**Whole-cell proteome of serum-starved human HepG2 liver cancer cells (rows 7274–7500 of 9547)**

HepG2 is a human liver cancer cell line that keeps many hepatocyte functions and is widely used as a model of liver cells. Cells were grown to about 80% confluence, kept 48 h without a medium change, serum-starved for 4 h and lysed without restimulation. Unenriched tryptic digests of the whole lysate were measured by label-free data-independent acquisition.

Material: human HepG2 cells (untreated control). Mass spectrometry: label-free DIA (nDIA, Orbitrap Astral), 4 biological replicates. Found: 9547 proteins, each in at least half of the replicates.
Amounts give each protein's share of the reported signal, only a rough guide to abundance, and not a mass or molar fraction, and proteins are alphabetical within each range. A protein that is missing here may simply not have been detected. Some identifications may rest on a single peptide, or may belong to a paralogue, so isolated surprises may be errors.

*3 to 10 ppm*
{"gene": "ABCA1", "description": "Phospholipid-transporting ATPase ABCA1"}
{"gene": "ABCC10", "description": "ATP-binding cassette sub-family C member 10"}
{"gene": "ABITRAM", "description": "Protein Abitram"}
{"gene": "ABRAXAS1", "description": "BRCA1-A complex subunit Abraxas 1"}
{"gene": "ABTB2", "description": "Ankyrin repeat and BTB/POZ domain-containing protein 2"}
{"gene": "ABTB3", "description": "Ankyrin repeat- and BTB/POZ domain-containing protein 3"}
{"gene": "ACACB", "description": "Acetyl-CoA carboxylase 2"}
{"gene": "ADAM15", "description": "Disintegrin and metalloproteinase domain-containing protein 15"}
{"gene": "ADCK1", "description": "AarF domain-containing protein kinase 1"}
{"gene": "AEBP2", "description": "Zinc finger protein AEBP2"}
{"gene": "ALG14", "description": "UDP-N-acetylglucosamine transferase subunit ALG14"}
{"gene": "ALKBH7", "description": "Alpha-ketoglutarate-dependent dioxygenase alkB homolog 7, mitochondrial"}
{"gene": "ALOX12B", "description": "Arachidonate 12-lipoxygenase, 12R-type"}
{"gene": "AMMECR1L", "description": "AMMECR1-like protein"}
{"gene": "AMOTL2", "description": "Angiomotin-like protein 2"}
{"gene": "ANGEL2", "description": "Protein angel homolog 2"}
{"gene": "ANKRD16", "description": "Ankyrin repeat domain-containing protein 16"}
{"gene": "AOX1", "description": "Aldehyde oxidase"}
{"gene": "APOA5", "description": "Apolipoprotein A-V"}
{"gene": "ARLN", "description": "Sarcoplasmic/endoplasmic reticulum calcium ATPase regulator ARLN"}
{"gene": "ARMC9", "description": "LisH domain-containing protein ARMC9"}
{"gene": "ASPM", "description": "Abnormal spindle-like microcephaly-associated protein"}
{"gene": "ATP8B1", "description": "Phospholipid-transporting ATPase IC"}
{"gene": "B4GALT4", "description": "Beta-1,4-galactosyltransferase 4"}
{"gene": "BAP1", "description": "Ubiquitin carboxyl-terminal hydrolase BAP1"}
{"gene": "BARD1", "description": "BRCA1-associated RING domain protein 1"}
{"gene": "BCL2L11", "description": "Bcl-2-like protein 11"}
{"gene": "BCOR", "description": "BCL-6 corepressor"}
{"gene": "BDP1", "description": "Transcription factor TFIIIB component B'' homolog"}
{"gene": "BMP2K", "description": "BMP-2-inducible protein kinase"}
{"gene": "BRIP1", "description": "Fanconi anemia group J protein"}
{"gene": "BTBD2", "description": "BTB/POZ domain-containing protein 2"}
{"gene": "C15orf39", "description": "Uncharacterized protein C15orf39"}
{"gene": "C1orf210", "description": "Type III endosome membrane protein TEMP"}
{"gene": "C5AR1", "description": "C5a anaphylatoxin chemotactic receptor 1"}
{"gene": "C9orf40", "description": "Uncharacterized protein C9orf40"}
{"gene": "CAPN5", "description": "Calpain-5"}
{"gene": "CARD10", "description": "Caspase recruitment domain-containing protein 10"}
{"gene": "CCNDBP1", "description": "Cyclin-D1-binding protein 1"}
{"gene": "CDC37L1", "description": "Hsp90 co-chaperone Cdc37-like 1"}
{"gene": "CDIP1", "description": "Cell death-inducing p53-target protein 1"}
{"gene": "CEBPA", "description": "CCAAT/enhancer-binding protein alpha"}
{"gene": "CEP170B", "description": "Centrosomal protein of 170 kDa protein B"}
{"gene": "CETN3", "description": "Centrin-3"}
{"gene": "CFLAR", "description": "CASP8 and FADD-like apoptosis regulator"}
{"gene": "CHD9", "description": "Chromodomain-helicase-DNA-binding protein 9"}
{"gene": "CKLF", "description": "Chemokine-like factor"}
{"gene": "CMTR2", "description": "Cap-specific mRNA (nucleoside-2'-O-)-methyltransferase 2"}
{"gene": "CNK3/IPCEF1", "description": "CNK3/IPCEF1 fusion protein"}
{"gene": "CNKSR3", "description": "Connector enhancer of kinase suppressor of ras 3"}
{"gene": "COL9A3", "description": "Collagen alpha-3(IX) chain"}
{"gene": "COQ10B", "description": "Coenzyme Q-binding protein COQ10 homolog B, mitochondrial"}
{"gene": "CPTP", "description": "Ceramide-1-phosphate transfer protein"}
{"gene": "CRTC3", "description": "CREB-regulated transcription coactivator 3"}
{"gene": "DCAF8L2", "description": "DDB1- and CUL4-associated factor 8-like protein 2"}
{"gene": "DENND4B", "description": "DENN domain-containing protein 4B"}
{"gene": "DENND5B", "description": "DENN domain-containing protein 5B"}
{"gene": "DERL2", "description": "Derlin-2"}
{"gene": "DPH3", "description": "Diphthamide biosynthesis protein 3"}
{"gene": "DRAM2", "description": "DNA damage-regulated autophagy modulator protein 2"}
{"gene": "EPB41L4B", "description": "Band 4.1-like protein 4B"}
{"gene": "FAM3A", "description": "Protein FAM3A"}
{"gene": "FANCB", "description": "Fanconi anemia group B protein"}
{"gene": "FBXL4", "description": "F-box/LRR-repeat protein 4"}
{"gene": "FBXO17", "description": "F-box only protein 17"}
{"gene": "FBXO21", "description": "F-box only protein 21"}
{"gene": "FHIP1A", "description": "FHF complex subunit HOOK-interacting protein 1A"}
{"gene": "FHIP1B", "description": "FHF complex subunit HOOK-interacting protein 1B"}
{"gene": "FLVCR2", "description": "Choline/ethanolamine transporter FLVCR2"}
{"gene": "FYCO1", "description": "FYVE and coiled-coil domain-containing protein 1"}
{"gene": "GAB1", "description": "GRB2-associated-binding protein 1"}
{"gene": "GBP3", "description": "Guanylate-binding protein 3"}
{"gene": "GDE1", "description": "Glycerophosphodiester phosphodiesterase 1"}
{"gene": "GDPGP1", "description": "GDP-D-glucose phosphorylase 1"}
{"gene": "GEN1", "description": "Flap endonuclease GEN homolog 1"}
{"gene": "GID4", "description": "Glucose-induced degradation protein 4 homolog"}
{"gene": "GLRX2", "description": "Glutaredoxin-2, mitochondrial"}
{"gene": "GPATCH2", "description": "G patch domain-containing protein 2"}
{"gene": "GRB10", "description": "Growth factor receptor-bound protein 10"}
{"gene": "HDAC7", "description": "Histone deacetylase 7"}
{"gene": "HNF4G", "description": "Hepatocyte nuclear factor 4-gamma"}
{"gene": "HPS1", "description": "BLOC-3 complex member HPS1"}
{"gene": "IFT140", "description": "Intraflagellar transport protein 140 homolog"}
{"gene": "ISG20", "description": "Interferon-stimulated gene 20 kDa protein"}
{"gene": "ITIH5", "description": "Inter-alpha-trypsin inhibitor heavy chain H5"}
{"gene": "ITPRIPL2", "description": "Inositol 1,4,5-trisphosphate receptor-interacting protein-like 2"}
{"gene": "KATNAL1", "description": "Katanin p60 ATPase-containing subunit A-like 1"}
{"gene": "KBTBD6", "description": "Kelch repeat and BTB domain-containing protein 6"}
{"gene": "KLHL22", "description": "Kelch-like protein 22"}
{"gene": "KMT2C", "description": "Histone-lysine N-methyltransferase 2C"}
{"gene": "KXD1", "description": "KxDL motif-containing protein 1"}
{"gene": "L1RE1", "description": "LINE-1 retrotransposable element ORF1 protein"}
{"gene": "LDB1", "description": "LIM domain-binding protein 1"}
{"gene": "LEPROTL1", "description": "Leptin receptor overlapping transcript-like 1"}
{"gene": "LOX", "description": "Protein-lysine 6-oxidase"}
{"gene": "LYSMD1", "description": "LysM and putative peptidoglycan-binding domain-containing protein 1"}
{"gene": "MAD2L2", "description": "Mitotic spindle assembly checkpoint protein MAD2B"}
{"gene": "MAP3K1", "description": "Mitogen-activated protein kinase kinase kinase 1"}
{"gene": "MAPKBP1", "description": "Mitogen-activated protein kinase-binding protein 1"}
{"gene": "MARVELD2", "description": "MARVEL domain-containing protein 2"}
{"gene": "MBTPS2", "description": "Membrane-bound transcription factor site-2 protease"}
{"gene": "MCF2L", "description": "Guanine nucleotide exchange factor DBS"}
{"gene": "MCRIP2", "description": "MAPK regulated corepressor interacting protein 2"}
{"gene": "MED26", "description": "Mediator of RNA polymerase II transcription subunit 26"}
{"gene": "MEF2A", "description": "Myocyte-specific enhancer factor 2A"}
{"gene": "METTL2A", "description": "tRNA N(3)-cytidine methyltransferase METTL2A"}
{"gene": "MIB2", "description": "E3 ubiquitin-protein ligase MIB2"}
{"gene": "MICALL2", "description": "MICAL-like protein 2"}
{"gene": "MISP", "description": "Mitotic interactor and substrate of PLK1"}
{"gene": "MLH3", "description": "DNA mismatch repair protein Mlh3"}
{"gene": "MLXIPL", "description": "Carbohydrate-responsive element-binding protein"}
{"gene": "MMADHC", "description": "Cobalamin trafficking protein CblD"}
{"gene": "MRTFA", "description": "Myocardin-related transcription factor A"}
{"gene": "MTCL1", "description": "Microtubule cross-linking factor 1"}
{"gene": "MTRR", "description": "Methionine synthase reductase"}
{"gene": "MTSS1", "description": "Protein MTSS 1"}
{"gene": "MYSM1", "description": "Deubiquitinase MYSM1"}
{"gene": "NABP2", "description": "SOSS complex subunit B1"}
{"gene": "NCS1", "description": "Neuronal calcium sensor 1"}
{"gene": "NEDD9", "description": "Enhancer of filamentation 1"}
{"gene": "NFATC3", "description": "Nuclear factor of activated T-cells, cytoplasmic 3"}
{"gene": "NFKBIE", "description": "NF-kappa-B inhibitor epsilon"}
{"gene": "NFX1", "description": "Transcriptional repressor NF-X1"}
{"gene": "NMNAT3", "description": "Nicotinamide/nicotinic acid mononucleotide adenylyltransferase 3"}
{"gene": "OAF", "description": "Out at first protein homolog"}
{"gene": "OFD1", "description": "Centriole and centriolar satellite protein OFD1"}
{"gene": "PABIR1", "description": "PPP2R1A-PPP2R2A-interacting phosphatase regulator 1"}
{"gene": "PAM", "description": "Peptidyl-glycine alpha-amidating monooxygenase"}
{"gene": "PAN3", "description": "PAN2-PAN3 deadenylation complex subunit PAN3"}
{"gene": "PCMTD2", "description": "Protein-L-isoaspartate O-methyltransferase domain-containing protein 2"}
{"gene": "PDK2", "description": "[Pyruvate dehydrogenase (acetyl-transferring)] kinase isozyme 2, mitochondrial"}
{"gene": "PHF20L1", "description": "PHD finger protein 20-like protein 1"}
{"gene": "PIAS1", "description": "E3 SUMO-protein ligase PIAS1"}
{"gene": "PIGV", "description": "GPI alpha-1,6-mannosyltransferase 2"}
{"gene": "PIGX", "description": "GPI alpha-1,4-mannosyltransferase I, stabilizing subunit"}
{"gene": "PKNOX1", "description": "Homeobox protein PKNOX1"}
{"gene": "PLA2G12B", "description": "Group XIIB secretory phospholipase A2-like protein"}
{"gene": "PLEKHF1", "description": "Pleckstrin homology domain-containing family F member 1"}
{"gene": "PLEKHG4", "description": "Puratrophin-1"}
{"gene": "PLSCR3", "description": "Phospholipid scramblase 3"}
{"gene": "PNPLA7", "description": "Patatin-like phospholipase domain-containing protein 7"}
{"gene": "PPP1R16A", "description": "Protein phosphatase 1 regulatory subunit 16A"}
{"gene": "PPP2R5B", "description": "Serine/threonine-protein phosphatase 2A 56 kDa regulatory subunit beta isoform"}
{"gene": "PROCR", "description": "Endothelial protein C receptor"}
{"gene": "PROM1", "description": "Prominin-1"}
{"gene": "PRR5", "description": "Proline-rich protein 5"}
{"gene": "PRXL2C", "description": "Peroxiredoxin-like 2C"}
{"gene": "RAD17", "description": "Cell cycle checkpoint protein RAD17"}
{"gene": "RAD51AP1", "description": "RAD51-associated protein 1"}
{"gene": "RAD9A", "description": "Cell cycle checkpoint control protein RAD9A"}
{"gene": "RARRES2", "description": "Retinoic acid receptor responder protein 2"}
{"gene": "RASAL2", "description": "Ras GTPase-activating protein nGAP"}
{"gene": "RASSF4", "description": "Ras association domain-containing protein 4"}
{"gene": "RB1CC1", "description": "RB1-inducible coiled-coil protein 1"}
{"gene": "REV1", "description": "DNA repair protein REV1"}
{"gene": "RFLNB", "description": "Refilin-B"}
{"gene": "RFX5", "description": "DNA-binding protein RFX5"}
{"gene": "RFXAP", "description": "Regulatory factor X-associated protein"}
{"gene": "RHBDD3", "description": "Rhomboid domain-containing protein 3"}
{"gene": "RINL", "description": "Ras and Rab interactor-like protein"}
{"gene": "RPP21", "description": "Ribonuclease P protein subunit p21"}
{"gene": "RPS6KC1", "description": "Ribosomal protein S6 kinase delta-1"}
{"gene": "SBF2", "description": "Myotubularin-related protein 13"}
{"gene": "SEMA4G", "description": "Semaphorin-4G"}
{"gene": "SFR1", "description": "Swi5-dependent recombination DNA repair protein 1 homolog"}
{"gene": "SH3RF1", "description": "E3 ubiquitin-protein ligase SH3RF1"}
{"gene": "SHCBP1", "description": "SHC SH2 domain-binding protein 1"}
{"gene": "SLC13A3", "description": "Na(+)/dicarboxylate cotransporter 3"}
{"gene": "SLC29A3", "description": "Equilibrative nucleoside transporter 3"}
{"gene": "SLC35D1", "description": "Nucleotide sugar transporter SLC35D1"}
{"gene": "SLC35F2", "description": "Solute carrier family 35 member F2"}
{"gene": "SLC46A1", "description": "Proton-coupled folate transporter"}
{"gene": "SLC5A9", "description": "Sodium/glucose cotransporter 4"}
{"gene": "SMDT1", "description": "Essential MCU regulator, mitochondrial"}
{"gene": "SMOC1", "description": "SPARC-related modular calcium-binding protein 1"}
{"gene": "SMPD1", "description": "Sphingomyelin phosphodiesterase"}
{"gene": "SNRNP48", "description": "U11/U12 small nuclear ribonucleoprotein 48 kDa protein"}
{"gene": "SSNA1", "description": "Microtubule nucleation factor SSNA1"}
{"gene": "STK11", "description": "Serine/threonine-protein kinase STK11"}
{"gene": "STMN3", "description": "Stathmin-3"}
{"gene": "SYTL1", "description": "Synaptotagmin-like protein 1"}
{"gene": "SZT2", "description": "KICSTOR complex protein SZT2"}
{"gene": "TAB2", "description": "TGF-beta-activated kinase 1 and MAP3K7-binding protein 2"}
{"gene": "TBC1D1", "description": "TBC1 domain family member 1"}
{"gene": "TCF3", "description": "Transcription factor E2-alpha"}
{"gene": "TECPR2", "description": "Tectonin beta-propeller repeat-containing protein 2"}
{"gene": "TEP1", "description": "Telomerase protein component 1"}
{"gene": "TEX44", "description": "Testis-expressed protein 44"}
{"gene": "TLCD1", "description": "TLC domain-containing protein 1"}
{"gene": "TMEM132A", "description": "Transmembrane protein 132A"}
{"gene": "TMEM141", "description": "Transmembrane protein 141"}
{"gene": "TMEM184A", "description": "Transmembrane protein 184A"}
{"gene": "TMEM185B", "description": "Transmembrane protein 185B"}
{"gene": "TMEM186", "description": "Transmembrane protein 186"}
{"gene": "TMEM231", "description": "Transmembrane protein 231"}
{"gene": "TMEM50A", "description": "Transmembrane protein 50A"}
{"gene": "TMEM62", "description": "Transmembrane protein 62"}
{"gene": "TOB1", "description": "Protein Tob1"}
{"gene": "TPST2", "description": "Protein-tyrosine sulfotransferase 2"}
{"gene": "TRAF4", "description": "TNF receptor-associated factor 4"}
{"gene": "TRAPPC2/TRAPPC2B", "description": "Trafficking protein particle complex subunit 2"}
{"gene": "TRAPPC9", "description": "Trafficking protein particle complex subunit 9"}
{"gene": "TRIM38", "description": "E3 ubiquitin-protein ligase TRIM38"}
{"gene": "TSPAN6", "description": "Tetraspanin-6"}
{"gene": "TSR2", "description": "Pre-rRNA-processing protein TSR2 homolog"}
{"gene": "TTF1", "description": "Transcription termination factor 1"}
{"gene": "TYK2", "description": "Non-receptor tyrosine-protein kinase TYK2"}
{"gene": "UGCG", "description": "Ceramide glucosyltransferase"}
{"gene": "UNC93B1", "description": "Protein unc-93 homolog B1"}
{"gene": "USP33", "description": "Ubiquitin carboxyl-terminal hydrolase 33"}
{"gene": "VEZT", "description": "Vezatin"}
{"gene": "VGLL4", "description": "Transcription cofactor vestigial-like protein 4"}
{"gene": "VNN1", "description": "Pantetheinase"}
{"gene": "WDFY2", "description": "WD repeat and FYVE domain-containing protein 2"}
{"gene": "WDTC1", "description": "WD and tetratricopeptide repeats protein 1"}
{"gene": "WHR1", "description": "Winged helix repair factor 1"}
{"gene": "WRAP73", "description": "WD repeat-containing protein WRAP73"}
{"gene": "ZBTB11", "description": "Zinc finger and BTB domain-containing protein 11"}
{"gene": "ZC3H12C", "description": "Probable ribonuclease ZC3H12C"}
{"gene": "ZFAND1", "description": "AN1-type zinc finger protein 1"}
{"gene": "ZFYVE21", "description": "Zinc finger FYVE domain-containing protein 21"}
{"gene": "ZFYVE27", "description": "Protrudin"}
{"gene": "ZMIZ1", "description": "Zinc finger MIZ domain-containing protein 1"}
{"gene": "ZNF362", "description": "Zinc finger protein 362"}
{"gene": "ZNF526", "description": "Zinc finger protein 526"}
{"gene": "ZNF92", "description": "Zinc finger protein 92"}
{"gene": "ZNRF1", "description": "E3 ubiquitin-protein ligase ZNRF1"}